# Liver proteome of juvenile gilthead sea bream (Sparus aurata) at 18 °C before a cooling trial

Livers were taken from farmed juvenile gilthead sea bream kept in a recirculating aquaculture system at 18 °C, at the start of an eight-week trial that then cooled the water to 11 °C to mimic winter conditions. Extracts from three fish were pooled per sample and analysed by label-free shotgun proteomics, with proteins quantified from spectral counts. These fish are the warm-water reference for the cold-exposed time points.

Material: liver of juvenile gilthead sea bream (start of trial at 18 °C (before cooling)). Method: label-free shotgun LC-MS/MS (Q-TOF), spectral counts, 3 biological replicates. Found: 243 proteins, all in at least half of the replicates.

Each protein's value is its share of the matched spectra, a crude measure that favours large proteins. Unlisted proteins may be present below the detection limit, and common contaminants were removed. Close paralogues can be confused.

| symbol | protein name | share (%) | seen in |
| --- | --- | --- | --- |
| HBE1 | Ba1 globin, like | 4.1 | 3/3 |
| PYGL | Alpha-1,4 glucan phosphorylase | 2.9 | 3/3 |
| Q4QY75 | Fatty acid-binding protein, liver-type | 2.1 | 3/3 |
| FTCD | Formimidoyltransferase-cyclodeaminase | 1.8 | 3/3 |
| BHMT | Betaine homocysteine methyltransferase | 1.7 | 3/3 |
| P4HB | Protein disulfide-isomerase | 1.5 | 3/3 |
| ACO1 | Cytoplasmic aconitate hydratase | 1.4 | 3/3 |
| ENO3 | Beta-enolase | 1.4 | 3/3 |
| LOC115587339 | Uncharacterized oxidoreductase YjmC-like | 1.4 | 3/3 |
| FASN | Fatty acid synthase | 1.3 | 3/3 |
| ATP5F1B | ATP synthase subunit beta | 1.3 | 3/3 |
| Q19LH2 | Alpha-2 globin | 1.3 | 3/3 |
| grhprb | Glyoxylate reductase/hydroxypyruvate reductase | 1.3 | 3/3 |
| ATIC | Bifunctional purine biosynthesis protein ATIC | 1.2 | 3/3 |
| ALDH1L1 | Aldehyde dehydrogenase 1 family member L1 | 1.2 | 3/3 |
| IDH1 | Isocitrate dehydrogenase | 1.2 | 3/3 |
| HGD | Homogentisate 1,2-dioxygenase | 1.2 | 3/3 |
| LOC115578802 | Elongation factor 1-alpha | 1.2 | 3/3 |
| hpda | 4-hydroxyphenylpyruvate dioxygenase | 0.95 | 3/3 |
| MDH1 | Malate dehydrogenase | 0.94 | 3/3 |
| HAL | Histidine ammonia-lyase | 0.92 | 3/3 |
| ALDOB | Fructose-bisphosphate aldolase | 0.92 | 3/3 |
| HAAO | 3-hydroxyanthranilate 3,4-dioxygenase | 0.9 | 3/3 |
| FAH | Fumarylacetoacetase | 0.89 | 3/3 |
| PC | Pyruvate carboxylase | 0.89 | 3/3 |
| CAT | Catalase | 0.87 | 3/3 |
| gstt1a | glutathione transferase | 0.86 | 3/3 |
| A0A671YHJ9 | Tubulin beta chain | 0.84 | 3/3 |
| LOC115566466 | Alcohol dehydrogenase 1 | 0.83 | 3/3 |
| AHCY | adenosylhomocysteinase | 0.81 | 3/3 |
| A0A1S6JYU2 | Elongation factor 2 | 0.81 | 3/3 |
| LOC115584397 | pancreatic elastase II | 0.8 | 3/3 |
| cltca | Clathrin heavy chain | 0.76 | 3/3 |
| PAH | Phenylalanine-4-hydroxylase | 0.75 | 3/3 |
| MTHFD1 | C-1-tetrahydrofolate synthase, cytoplasmic | 0.72 | 3/3 |
| LOC115582785 | Protein disulfide-isomerase | 0.72 | 3/3 |
| SND1 | Staphylococcal nuclease domain-containing protein | 0.71 | 3/3 |
| GBE1 | 1,4-alpha-glucan branching enzyme | 0.69 | 3/3 |
| DMGDH | Dimethylglycine dehydrogenase, mitochondrial | 0.66 | 3/3 |
| GPD1 | Glycerol-3-phosphate dehydrogenase | 0.66 | 3/3 |
| ALDH4A1 | L-glutamate gamma-semialdehyde dehydrogenase | 0.65 | 3/3 |
| A0A1S6JYS2 | Cytoskeletal type II keratin 8 | 0.63 | 3/3 |
| ACLY | ATP-citrate synthase | 0.63 | 3/3 |
| apoa1 | Apolipoprotein A-I | 0.62 | 3/3 |
| ALDH2 | aldehyde dehydrogenase (NAD(+)) | 0.61 | 3/3 |
| LOC115590600 | Ependymin-2-like | 0.61 | 3/3 |
| efcab7 | Phosphoglucomutase 1 | 0.59 | 3/3 |
| GSTZ1 | Maleylacetoacetate isomerase | 0.56 | 3/3 |
| TKTL2 | Transketolase | 0.54 | 3/3 |
| fbp1b | Fructose-1,6-bisphosphatase 1 | 0.53 | 3/3 |
| ALDH8A1 | 2-aminomuconic semialdehyde dehydrogenase | 0.5 | 3/3 |
| zgc:56585 | 15-hydroxyprostaglandin dehydrogenase | 0.5 | 3/3 |
| PDIA3 | Protein disulfide-isomerase | 0.49 | 3/3 |
| LOC115566656 | trypsin | 0.49 | 3/3 |
| HSP90B1 | Endoplasmin | 0.49 | 3/3 |
| ATP5A1 | ATP synthase subunit alpha | 0.48 | 3/3 |
| NME4 | Nucleoside diphosphate kinase | 0.47 | 3/3 |
| SELENBP1 | Methanethiol oxidase | 0.47 | 3/3 |
| LOC115596303 | Epoxide hydrolase 1 | 0.47 | 3/3 |
| ISOC2 | Isochorismatase domain containing 2 | 0.47 | 3/3 |
| actb2 | Actin gamma 1 | 0.47 | 3/3 |
| LOC115566408 | Alcohol dehydrogenase 1-like | 0.44 | 3/3 |
| LOC115596521 | Histone H2B | 0.44 | 3/3 |
| PAICS | PurE domain-containing protein | 0.43 | 3/3 |
| P79896 | Alcohol dehydrogenase class-3 | 0.43 | 3/3 |
| LOC115576217 | Hemoglobin subunit alpha-B-like | 0.43 | 3/3 |
| Q6USB8 | Glutathione S-transferase | 0.43 | 3/3 |
| LOC115585223 | Tubulin alpha 4b | 0.42 | 3/3 |
| LOC115570473 | phosphoenolpyruvate carboxykinase (GTP) | 0.42 | 3/3 |
| TPI1 | Triosephosphate isomerase | 0.42 | 3/3 |
| prdx6 | Peroxiredoxin-6 | 0.42 | 3/3 |
| HEXB | Beta-hexosaminidase | 0.41 | 3/3 |
| CPB1 | Carboxypeptidase B | 0.41 | 3/3 |
| HADHA | Trifunctional enzyme subunit alpha, mitochondrial | 0.41 | 3/3 |
| GLUD2 | glutamate dehydrogenase | 0.41 | 3/3 |
| LOC115579252 | Cytochrome P450 3A | 0.41 | 3/3 |
| RPN2 | Dolichyl-diphosphooligosaccharide--protein glycosyltransferase subunit 2 | 0.39 | 3/3 |
| VCP | Transitional endoplasmic reticulum ATPase | 0.39 | 3/3 |
| LOC115594645 | Histone H2A | 0.38 | 3/3 |
| apoa1b | Apolipoprotein A-Ib | 0.38 | 3/3 |
| SEC61A1 | Protein transport protein SEC61 subunit alpha | 0.38 | 3/3 |
| ETFA | Electron transfer flavoprotein subunit alpha, mitochondrial | 0.38 | 3/3 |
| LTA4H | Leukotriene A(4) hydrolase | 0.38 | 3/3 |
| LOC115592636 | Peptidyl-prolyl cis-trans isomerase | 0.36 | 3/3 |
| ARG1 | Arginase | 0.36 | 3/3 |
| ABAT | 4-aminobutyrate aminotransferase, mitochondrial | 0.36 | 3/3 |
| ANXA4 | Annexin | 0.35 | 3/3 |
| hnmt | Histamine N-methyltransferase | 0.35 | 3/3 |
| AS3MT | Arsenite methyltransferase | 0.35 | 3/3 |
| LOC115566650 | trypsin | 0.35 | 3/3 |
| PSAP | Prosaposin | 0.34 | 3/3 |
| SORD | Sorbitol dehydrogenase | 0.34 | 3/3 |
| ATP5F1C | ATP synthase subunit gamma | 0.33 | 3/3 |
| HADH | 3-hydroxyacyl-CoA dehydrogenase | 0.32 | 3/3 |
| uox | Uricase | 0.32 | 3/3 |
| LOC115596456 | Phosphoglycerate mutase | 0.32 | 3/3 |
| calr3b | Calreticulin | 0.32 | 3/3 |
| HSPD1 | 60 kDa heat shock protein, mitochondrial | 0.32 | 3/3 |
| RPLP0 | 60S acidic ribosomal protein P0 | 0.31 | 3/3 |
| FABP3 | Cellular retinoic acid-binding protein 1 | 0.31 | 3/3 |
| PKLR | Pyruvate kinase | 0.31 | 3/3 |
| PPP2R1B | Protein phosphatase 2, regulatory subunit A, beta b | 0.31 | 3/3 |
| UGDH | UDP-glucose 6-dehydrogenase | 0.31 | 3/3 |
| urad | 2-oxo-4-hydroxy-4-carboxy-5-ureidoimidazoline decarboxylase | 0.3 | 3/3 |
| BHMT6 | Betaine homocysteine methyltransferase 6 | 0.3 | 2/3 |
| AGXT | Alanine--glyoxylate aminotransferase | 0.3 | 3/3 |
| A0A2R2UL18 | Apolipoprotein C-I | 0.29 | 3/3 |
| CTRB2 | chymotrypsin | 0.29 | 3/3 |
| UGT1A1 | UDP-glucuronosyltransferase | 0.29 | 3/3 |
| PGK2 | Phosphoglycerate kinase | 0.29 | 3/3 |
| LOC115575889 | C-factor-like | 0.29 | 3/3 |
| HSD17B4 | Peroxisomal multifunctional enzyme type 2 | 0.28 | 3/3 |
| napsa | Cathepsin D-like | 0.28 | 3/3 |
| RPS2 | Small ribosomal subunit protein uS5 | 0.28 | 3/3 |
| RPS7 | 40S ribosomal protein S7 | 0.28 | 3/3 |
| LOC115596518 | Histone H4 | 0.28 | 3/3 |
| erp27 | Endoplasmic reticulum resident protein 27 | 0.28 | 3/3 |
| LOC115596412 | Glutathione S-transferase | 0.27 | 3/3 |
| K7P680 | carbonyl reductase (NADPH) | 0.27 | 3/3 |
| LOC115571334 | Nucleoside diphosphate kinase | 0.27 | 3/3 |
| GNMT | Glycine N-methyltransferase | 0.27 | 3/3 |
| ACTN4 | Actinin alpha 4 | 0.26 | 3/3 |
| ACMSD | 2-amino-3-carboxymuconate-6-semialdehyde decarboxylase | 0.25 | 3/3 |
| LOC115566653 | trypsin | 0.25 | 3/3 |
| HSPA5 | Endoplasmic reticulum chaperone BIP | 0.24 | 3/3 |
| UROC1 | Urocanate hydratase | 0.24 | 3/3 |
| USP5 | Ubiquitin carboxyl-terminal hydrolase | 0.24 | 3/3 |
| si:dkey-251i10.1 | ADP/ATP translocase | 0.23 | 3/3 |
| GOT2 | Aspartate aminotransferase | 0.23 | 3/3 |
| DHRS9 | Dehydrogenase/reductase 9 | 0.23 | 3/3 |
| LOC115570712 | Ependymin-like 1 | 0.23 | 3/3 |
| EEF1G | Eukaryotic translation elongation factor 1 gamma | 0.23 | 3/3 |
| YWHAE | 14-3-3 protein epsilon | 0.22 | 3/3 |
| LOC115579343 | Glutathione S-transferase rho | 0.22 | 3/3 |
| KMO | Kynurenine 3-monooxygenase | 0.22 | 3/3 |
| RPS9 | Small ribosomal subunit protein uS4 | 0.22 | 3/3 |
| HDLBP | Vigilin | 0.22 | 3/3 |
| SHMT1 | Serine hydroxymethyltransferase | 0.22 | 3/3 |
| SLC25A1 | Solute carrier family 25 member 1 | 0.22 | 3/3 |
| A0A671VAX9 | Calmodulin 2a (phosphorylase kinase, delta) | 0.21 | 3/3 |
| rpsa | Small ribosomal subunit protein uS2 | 0.21 | 3/3 |
| Cu-Zn-SOD | Superoxide dismutase | 0.21 | 3/3 |
| LOC115592573 | Lysosome membrane protein 2-like | 0.21 | 3/3 |
| Q4QY74 | chymotrypsin | 0.21 | 3/3 |
| L2HGDH | L-2-hydroxyglutarate dehydrogenase, mitochondrial | 0.21 | 3/3 |
| AMDHD1 | Probable imidazolonepropionase | 0.2 | 2/3 |
| LIPA | Lipase | 0.2 | 3/3 |
| zgc:153867 | EF-hand domain-containing protein | 0.2 | 3/3 |
| RPS24 | 40S ribosomal protein S24 | 0.2 | 3/3 |
| CRYM | Ketimine reductase mu-crystallin | 0.2 | 3/3 |
| RPLP1 | Large ribosomal subunit protein P1 | 0.19 | 3/3 |
| LOC115575713 | Sulfotransferase | 0.19 | 3/3 |
| SERPINA4 | Serpin peptidase inhibitor, clade A (alpha-1 antiproteinase, antitrypsin), member 1 | 0.19 | 3/3 |
| PTER | N-acetyltaurine hydrolase | 0.19 | 3/3 |
| Tf | Serotransferrin | 0.19 | 3/3 |
| apoa2 | Apolipoprotein A-II | 0.19 | 3/3 |
| CISD1 | Zgc:110843 | 0.19 | 3/3 |
| QDPR | Dihydropteridine reductase | 0.19 | 3/3 |
| LOC115581389 | Peptidyl-prolyl cis-trans isomerase | 0.19 | 3/3 |
| LOC115594938 | Cytochrome P450 2F3-like | 0.18 | 3/3 |
| RPS3A | Small ribosomal subunit protein eS1 | 0.18 | 3/3 |
| aldh3a2b | Aldehyde dehydrogenase | 0.17 | 3/3 |
| hao1 | (S)-2-hydroxy-acid oxidase | 0.17 | 3/3 |
| RPL10A | Ribosomal protein | 0.17 | 3/3 |
| UGP2 | UTP--glucose-1-phosphate uridylyltransferase | 0.17 | 3/3 |
| ncl | Nucleolin | 0.17 | 3/3 |
| HSPA8 | Heat shock protein 8 | 0.17 | 3/3 |
| MAT1A | S-adenosylmethionine synthase | 0.17 | 3/3 |
| C11orf54 | Chromosome 11 open reading frame 54 | 0.17 | 3/3 |
| YWHAB | Tyrosine 3-monooxygenase/tryptophan 5-monooxygenase activation protein beta | 0.17 | 3/3 |
| LOC115585860 | Lysozyme g | 0.17 | 3/3 |
| IQGAP2 | IQ motif containing GTPase activating protein 2 | 0.16 | 3/3 |
| CMBL | Carboxymethylenebutenolidase homolog | 0.16 | 3/3 |
| LOC115586055 | Cytochrome P450, family 2, subfamily X, polypeptide 9 | 0.16 | 3/3 |
| AFMID | Kynurenine formamidase | 0.16 | 3/3 |
| rps3 | DNA-(apurinic or apyrimidinic site) lyase | 0.16 | 3/3 |
| LOC115589498 | RNA helicase | 0.16 | 3/3 |
| PPIB | Peptidyl-prolyl cis-trans isomerase | 0.15 | 3/3 |
| S4S3R9 | Cellular retinoic acid-binding protein 1 | 0.14 | 2/3 |
| LOC115573554 | Soluble scavenger receptor cysteine-rich domain-containing protein SSC5D | 0.14 | 3/3 |
| IDH2 | isocitrate dehydrogenase (NADP(+)) | 0.14 | 3/3 |
| pmt | phosphoethanolamine N-methyltransferase | 0.14 | 3/3 |
| GMPPB | mannose-1-phosphate guanylyltransferase | 0.14 | 3/3 |
| MDH2 | Malate dehydrogenase | 0.14 | 3/3 |
| GSTM3 | glutathione transferase | 0.14 | 3/3 |
| TTC36 | Tetratricopeptide repeat protein 36 | 0.14 | 3/3 |
| DPYS | Dihydropyrimidinase | 0.14 | 3/3 |
| GLRX | Glutaredoxin (thioltransferase) | 0.14 | 3/3 |
| RPL6 | Large ribosomal subunit protein eL6 | 0.14 | 2/3 |
| gstk1 | Glutathione S-transferase kappa | 0.13 | 3/3 |
| sar1b | small monomeric GTPase | 0.12 | 2/3 |
| LOC115571918 | Alpha-amylase | 0.12 | 2/3 |
| LOC115592073 | Flavin-containing monooxygenase | 0.12 | 2/3 |
| RPS4Y2 | 40S ribosomal protein S4 | 0.12 | 2/3 |
| TALDO1 | Transaldolase | 0.12 | 2/3 |
| LOC115584057 | ATP synthase subunit d, mitochondrial | 0.12 | 2/3 |
| RACK1 | Small ribosomal subunit protein RACK1 | 0.12 | 3/3 |
| RPS28 | Small ribosomal subunit protein eS28 | 0.12 | 3/3 |
| RRBP1 | Ribosome binding protein 1a | 0.11 | 2/3 |
| ME1 | Malic enzyme | 0.11 | 3/3 |
| HSD17B12 | 3-ketoacyl-CoA reductase | 0.11 | 3/3 |
| RPS16 | Small ribosomal subunit protein uS9 | 0.11 | 3/3 |
| RPN1 | Dolichyl-diphosphooligosaccharide--protein glycosyltransferase subunit 1 | 0.11 | 3/3 |
| SHMT2 | Serine hydroxymethyltransferase | 0.11 | 3/3 |
| LOC115574604 | Alpha-2-macroglobulin-like | 0.11 | 3/3 |
| GST3 | Glutathione S-transferase | 0.11 | 3/3 |
| GFPT1 | glutamine--fructose-6-phosphate transaminase (isomerizing) | 0.11 | 3/3 |
| UPB1 | Beta-ureidopropionase | 0.11 | 3/3 |
| SUCLG2 | Succinate--CoA ligase | 0.11 | 3/3 |
| ATP5PB | ATP synthase subunit b | 0.11 | 3/3 |
| txnb | Thioredoxin | 0.1 | 2/3 |
| cirbpa | Cold inducible RNA binding protein a | 0.1 | 2/3 |
| CFL1 | Cofilin 1 | 0.099 | 2/3 |
| MIF | Macrophage migration inhibitory factor | 0.099 | 2/3 |
| LOC115582329 | Betaine--homocysteine S-methyltransferase 1-like | 0.099 | 2/3 |
| LOC115573261 | glucuronosyltransferase | 0.097 | 2/3 |
| NAGLU | N-acetyl-alpha-glucosaminidase | 0.092 | 2/3 |
| TYMP | Thymidine phosphorylase | 0.089 | 2/3 |
| EPRS1 | Bifunctional glutamate/proline--tRNA ligase | 0.089 | 2/3 |
| fga | Fibrinogen alpha chain | 0.089 | 2/3 |
| ACOX3 | Acyl-coenzyme A oxidase | 0.089 | 2/3 |
| ANXA1 | Annexin | 0.083 | 3/3 |
| TKT | Transketolase | 0.083 | 3/3 |
| SSR4 | Translocon-associated protein subunit delta | 0.083 | 3/3 |
| ATP5D | ATP synthase F(1) complex subunit delta, mitochondrial | 0.083 | 3/3 |
| PARK7 | protein deglycase | 0.083 | 3/3 |
| A6MWU3 | Small ribosomal subunit protein uS7 | 0.083 | 3/3 |
| DERA | Deoxyribose-phosphate aldolase | 0.083 | 3/3 |
| AKR7L | Aldo-keto reductase family 7, member A3 (aflatoxin aldehyde reductase) | 0.083 | 3/3 |
| LOC115575714 | Sulfotransferase | 0.083 | 3/3 |
| ABCB11 | Bile salt export pump | 0.083 | 3/3 |
| NDRG1 | N-myc downstream regulated 1a | 0.08 | 2/3 |
| LOC115592840 | Saposin B-type domain-containing protein | 0.08 | 2/3 |
| PPA1 | inorganic diphosphatase | 0.08 | 2/3 |
| ACACA | acetyl-CoA carboxylase | 0.08 | 2/3 |
| Mn-SOD | Superoxide dismutase | 0.08 | 2/3 |
| GAPDHS | Glyceraldehyde-3-phosphate dehydrogenase | 0.076 | 2/3 |
| prdx2 | Peroxiredoxin-1 | 0.076 | 2/3 |
| ACBD7 | Acyl-CoA binding domain containing 7 | 0.076 | 2/3 |
| gcshb | Glycine cleavage system H protein | 0.076 | 2/3 |
| ALDH9A1 | Aldehyde dehydrogenase 9 family, member A1a, tandem duplicate 1 | 0.074 | 2/3 |
| PCBD1 | Pterin-4-alpha-carbinolamine dehydratase | 0.074 | 2/3 |
| pebp1 | Phosphatidylethanolamine binding protein 1 | 0.074 | 2/3 |

Enzymes of amino acid breakdown stand out, including most of the tyrosine degradation route (4-hydroxyphenylpyruvate dioxygenase, homogentisate dioxygenase, maleylacetoacetate isomerase, fumarylacetoacetase) and histidine catabolism (histidine ammonia-lyase, urocanate hydratase, formimidoyltransferase-cyclodeaminase), alongside liver glycogen phosphorylase and liver fatty acid-binding protein. Haemoglobin chains at the top come from blood retained in the organ. Pancreatic elastase fits the exocrine pancreatic tissue that is found within the liver of many teleosts, including this species. Values are each protein's share of the sample's spectra, not absolute amounts.